## Nop2, 28S rRNA (cytosine-C(5))-methyltransferase, Mus musculus (entries 1 to 182 of 365)

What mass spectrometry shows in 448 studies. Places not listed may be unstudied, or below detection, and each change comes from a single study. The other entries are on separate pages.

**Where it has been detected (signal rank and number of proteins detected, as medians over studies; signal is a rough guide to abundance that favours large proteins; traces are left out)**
  MH22a cells | rank 260 of 6300 (1 study)
  E0771 cells | rank 310 of 6000 (1 study)
  IMG microglial cells | rank 380 of 7700 (2 studies, 370 to 400)
  LLC cells | rank 380 of 5500 (1 study)
  LM3 cells | rank 430 of 5800 (1 study)
  preCFU-E bone marrow progenitors | rank 380 of 4400 (1 study)
  B16-F10 cells | rank 500 of 7400 (1 study)
  lung adenocarcinoma cells | rank 440 of 5500 (1 study)
  Y1 cells | rank 350 of 3400 (1 study)
  primary myoblasts | rank 430 of 5000 (2 studies, 380 to 470)
  J774A.1 cells | rank 470 of 5900 (1 study)
  CT26 cells | rank 280 of 2100 (1 study)
  gastruloids | rank 440 of 5000 (1 study)
  Pfa1 cells | rank 410 of 4100 (1 study)
  lymph node T cells | rank 570 of 7000 (1 study)
  BMA3.1A7 cells | rank 520 of 5500 (1 study)
  T-cell blasts | rank 460 of 4100 (1 study)
  embryo | rank 540 of 5700 (1 study)
  embryonic stem cells | rank 510 of 4900 (26 studies, middle half 320 to 600)
  BV-2 cells | rank 570 of 6000 (5 studies, 470 to 1500)
  blood progenitor cells | rank 670 of 8300 (1 study)
  N9 microglia | rank 590 of 6300 (1 study)
  CGR8 cells | rank 580 of 6000 (1 study)
  pluripotent stem cells | rank 630 of 7000 (1 study)
  B16 cells | rank 600 of 5600 (1 study)
  fibroblasts | rank 640 of 6400 (2 studies, 460 to 820)
  KP-1 cells | rank 490 of 3600 (1 study)
  head | rank 620 of 5800 (1 study)
  Th17 cells | rank 560 of 4600 (2 studies, 510 to 600)
  activated B cells | rank 730 of 7800 (2 studies, 420 to 1000)
  kidney medullary cells | rank 550 of 4200 (1 study)
  preMegE bone marrow progenitors | rank 550 of 4200 (1 study)
  mIMCD-3 cells | rank 620 of 5100 (2 studies, 450 to 780)
  lung tumor-derived cells | rank 370 of 1800 (1 study)
  cytotoxic T cells | rank 720 of 6600 (5 studies, 520 to 800)
  hepatoma cells | rank 830 of 8600 (1 study)
  NIH-3T3 cells | rank 630 of 4900 (7 studies, 360 to 940)
  MEF cells | rank 640 of 5100 (1 study)
  Neuro-2a cells | rank 650 of 5200 (4 studies, 370 to 1000)
  colon epithelium (Mus musculus with Citrobacter rodentium) | rank 740 of 6300 (1 study)
  Ba/F3 cells | rank 660 of 4900 (3 studies, 560 to 770)
  Hoxb8 progenitor cells | rank 660 of 4800 (1 study)
  posterior presomitic mesoderm | rank 830 of 7400 (1 study)
  ML-1 cells | rank 820 of 7000 (1 study)
  CD8+ T cells | rank 790 of 6500 (15 studies, middle half 480 to 920)
  anterior presomitic mesoderm | rank 850 of 7500 (1 study)
  CLU177 cells | rank 640 of 4100 (1 study)
  RAW264.7 cells | rank 690 of 4900 (5 studies, 560 to 1100)
  AML12 cells | rank 640 of 4100 (3 studies, 550 to 1600)
  spermatogonia | rank 800 of 5900 (2 studies, 710 to 890)
  somites | rank 900 of 7500 (1 study)
  Pfa1 embryonic fibroblasts | rank 460 of 1900 (1 study)
  induced regulatory T cells | rank 690 of 3800 (1 study)
  spinal cord macrophages | rank 1000 of 8400 (1 study)
  spermatocytes | rank 960 of 7000 (1 study)
  T cells | rank 920 of 6100 (3 studies, 670 to 2100)
  blastocyst | rank 770 of 4200 (5 studies, 700 to 1300)
  MutuDC cells | rank 960 of 6400 (1 study)
  KPK cells | rank 730 of 3700 (1 study)
  dendritic cells | rank 290 of 560 (1 study)
  Hepa 1-6 cells | rank 990 of 6100 (2 studies, 750 to 1200)
  muscle satellite cells | rank 660 of 2700 (1 study)
  hematopoietic stem cells | rank 910 of 5100 (2 studies, 860 to 960)
  retinal progenitor cells | rank 890 of 4700 (1 study)
  embryonic fibroblasts | rank 920 of 5000 (25 studies, middle half 830 to 1300)
  pre-B cells | rank 730 of 3100 (1 study)
  C2C12 cells | rank 1000 of 6100 (2 studies, 880 to 1200)
  AML cells | rank 1000 of 5600 (1 study)
  bone marrow inflammatory monocytes | rank 1100 of 6700 (1 study)
  B cells | rank 1100 of 6000 (3 studies, 370 to 2000)
  NSC-34 cells | rank 1200 of 6300 (1 study)
  fetal liver HSPCs | rank 900 of 3800 (1 study)
  osteoclasts | rank 860 of 3400 (1 study)
  CD4+ T cells | rank 1200 of 6100 (9 studies, middle half 890 to 1400)
  GT1-7 cells | rank 960 of 4200 (1 study)
  spinal cord stem cell cultures | rank 1000 of 4900 (1 study)
  RIL-175 cells | rank 650 of 1900 (1 study)
  Hoxb8-FL cells | rank 780 of 2600 (1 study)
  lineage-negative bone marrow cells | rank 960 of 4000 (1 study)
  immortalized macrophages | rank 900 of 3400 (2 studies, 460 to 1300)
  small cell lung cancer cells | rank 1200 of 5700 (1 study)
  hematopoietic progenitor cells | rank 1300 of 6600 (1 study)
  colon epithelial cells | rank 1200 of 5800 (4 studies, 520 to 2100)
  tenocytes | rank 1200 of 6200 (1 study)
  neuroblastoma tumor | rank 1500 of 8200 (2 studies, 630 to 2400)
  Th2 cells | rank 1500 of 7200 (2 studies, 380 to 2500)
  immortalized bone marrow-derived macrophages | rank 1200 of 4400 (5 studies, 640 to 1400)
  cancer-associated fibroblasts | rank 1300 of 5500 (1 study)
  naive CD8+ T cells | rank 1200 of 4700 (2 studies, 1100 to 1300)
  spleen B cells | rank 1400 of 5900 (2 studies, 1200 to 1600)
  pancreatic cancer organoids | rank 1300 of 5100 (1 study)
  3T3-L1 adipocytes | rank 990 of 3000 (1 study)
  bone marrow pro/pre-B cells | rank 1200 of 4200 (1 study)
  EpH4 cells | rank 790 of 1800 (1 study)
  embryo head | rank 1600 of 7400 (1 study)
  LSK hematopoietic stem and progenitor cells | rank 760 of 1500 (1 study)
  γδT17 cells | rank 1500 of 6100 (1 study)
  iKras PDAC cells | rank 1400 of 5100 (1 study)
  macrophages | rank 1400 of 5500 (2 studies, 1200 to 1700)
  thymus | rank 1700 of 7900 (2 studies, 1600 to 1900)
  NCU10K cells | rank 1200 of 3600 (1 study)
  hepatocytes | rank 1600 of 6600 (3 studies, 870 to 1600)
  spinal cord neural stem cells | rank 1500 of 5400 (1 study)
  peritoneal exudate cells | rank 1400 of 4700 (1 study)
  natural killer cells | rank 1400 of 4600 (2 studies, 1200 to 1500)
  muscle stem cells | rank 1600 of 5900 (2 studies, 690 to 2400)
  intestinal organoids | rank 1400 of 4600 (3 studies, 740 to 2100)
  jejunum | rank 1700 of 6700 (2 studies, 1600 to 1800)
  colon (Mus musculus with Citrobacter rodentium) | rank 1400 of 4700 (1 study)
  neural stem cells | rank 1300 of 4000 (3 studies, 640 to 1500)
  pancreatic cancer cells | rank 1800 of 7100 (1 study)
  pancreatic epithelial cells | rank 1600 of 5400 (1 study)
  marginal zone B cells | rank 1500 of 4900 (1 study)
  splenic marginal zone B cells | rank 1500 of 4900 (1 study)
  spleen | rank 1900 of 7500 (9 studies, middle half 1700 to 2500)
  cortical neurons | rank 1700 of 5800 (6 studies, 380 to 4100)
  abscess interface (Mus musculus with Staphylococcus aureus) | rank 1000 of 2200 (1 study)
  morula | rank 890 of 1600 (3 studies, 800 to 1800)
  hepatocellular carcinoma tumor | rank 760 of 1100 (1 study)
  granulosa cells | rank 1300 of 3200 (1 study)
  activated CD4+ T cells | rank 1600 of 4600 (2 studies, 1200 to 2000)
  mammary tumor cells | rank 1300 of 2800 (2 studies, 560 to 2000)
  intestinal epithelial cells | rank 2100 of 7300 (1 study)
  peritoneal macrophages | rank 2000 of 6800 (1 study)
  bEnd.3 cells | rank 1800 of 5300 (2 studies, 1100 to 2400)
  lymph node fibroblastic reticular cells | rank 1300 of 2800 (1 study)
  embryonic cerebral cortex | rank 1900 of 6200 (2 studies, 1000 to 2800)
  pancreas | rank 2100 of 7400 (2 studies, 1700 to 2600)
  naive CD4+ T cells | rank 1500 of 3800 (3 studies, 1400 to 1600)
  small intestine epithelium | rank 1600 of 4200 (2 studies, 1200 to 2000)
  cardiac endothelial cells | rank 1200 of 2100 (1 study)
  lung tumor | rank 1800 of 5000 (2 studies, 1400 to 2200)
  8-cell embryo | rank 1600 of 3900 (2 studies, 1400 to 1800)
  pericytes | rank 1800 of 5000 (1 study)
  splenic red pulp macrophages | rank 2100 of 6400 (1 study)
  bone marrow-derived macrophages | rank 2100 of 6200 (8 studies, middle half 1700 to 2100)
  pelvis | rank 2000 of 6100 (1 study)
  astrocytes | rank 2100 of 6400 (2 studies, 1200 to 3000)
  cortical projection neurons | rank 1000 of 1400 (1 study)
  tail tendon | rank 1300 of 2300 (1 study)
  bone marrow | rank 2100 of 6200 (3 studies, 1100 to 2700)
  activated T cells | rank 1300 of 2300 (1 study)
  femur | rank 2100 of 6200 (1 study)
  back skin | rank 1700 of 3600 (1 study)
  testis | rank 2600 of 8400 (3 studies, 1800 to 4900)
  kidney glomerulus | rank 2600 of 8800 (1 study)
  gastric epithelial cells | rank 1900 of 4400 (1 study)
  mast cells | rank 2300 of 6600 (1 study)
  bone marrow-derived dendritic cells | rank 1600 of 2900 (2 studies, 980 to 2100)
  C2C12 myotubes | rank 2100 of 5400 (2 studies, 1900 to 2400)
  RAW264.7 cells (Mus musculus with Streptococcus suis) | rank 1600 of 2800 (1 study)
  forearm bone | rank 2400 of 6400 (1 study)
  peritoneal mast cells | rank 2000 of 4700 (1 study)
  neocortex | rank 2100 of 5100 (1 study)
  microglia | rank 2300 of 6100 (8 studies, middle half 1300 to 3300)
  small intestine | rank 2300 of 6000 (2 studies, 1500 to 3100)
  preosteoclasts | rank 2200 of 5600 (1 study)
  paw skin | rank 2500 of 6900 (2 studies, 2200 to 2800)
  bone marrow monocytes | rank 2000 of 4100 (1 study)
  TtT/GF cells | rank 1400 of 2000 (1 study)
  intestinal crypts | rank 1900 of 3800 (2 studies, 1100 to 2700)
  glomerulus | rank 2500 of 6200 (4 studies, 2200 to 2800)
  activated splenocytes | rank 2200 of 5000 (1 study)
  kidney abscess (Mus musculus with Staphylococcus aureus) | rank 1400 of 2100 (1 study)
  cortical neurons (Mus musculus with West Nile virus) | rank 2200 of 4800 (1 study)
  calvarial osteoblasts | rank 2200 of 4800 (1 study)
  colon | rank 3000 of 8200 (4 studies, 1900 to 3300)
  cultured microglia | rank 2800 of 7000 (1 study)
  inhibitory forebrain neurons | rank 2100 of 3800 (1 study)
  gonadal white adipocytes | rank 2900 of 7600 (1 study)
  glomerular endothelial cells | rank 2100 of 4000 (1 study)
  cardiac outflow tract | rank 2700 of 6200 (1 study)
  round spermatids | rank 2700 of 6100 (2 studies, 2400 to 2900)
  reprogrammed hepatocytes | rank 2100 of 3800 (1 study)
  Paneth cells | rank 2400 of 4600 (1 study)
  mesangial cells | rank 2100 of 3500 (1 study)
  bone marrow-derived dendritic cells (Mus musculus with Murine coronavirus) | rank 1800 of 2600 (1 study)
  podocytes | rank 2600 of 5500 (2 studies, 1900 to 3300)
  liver sinusoidal endothelial cells | rank 2900 of 6500 (1 study)
  Paneth cells (Mus musculus with Salmonella enterica) | rank 2400 of 4600 (1 study)
  lung fibroblasts | rank 3100 of 7100 (1 study)
  stomach | rank 3200 of 7700 (3 studies, 2900 to 3600)